**dpy-14 – COLlagen structural in Caenorhabditis elegans**

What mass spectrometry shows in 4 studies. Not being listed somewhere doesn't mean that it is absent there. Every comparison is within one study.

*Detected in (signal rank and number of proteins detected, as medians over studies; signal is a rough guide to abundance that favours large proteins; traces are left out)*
whole animal — #4100 of 6000 (1 study)

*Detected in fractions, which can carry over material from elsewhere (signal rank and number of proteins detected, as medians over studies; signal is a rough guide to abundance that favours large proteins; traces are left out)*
larva, soluble fraction — #70 of 790 (1 study)

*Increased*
insoluble protein aggregates from Caenorhabditis elegans; day 6 vs day 0, wild type: quantified only in wt D6 (n=3)

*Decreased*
young adult Caenorhabditis elegans worms; vhl-1(ok161) mutant vs wild type: quantified only in wild type (n=3)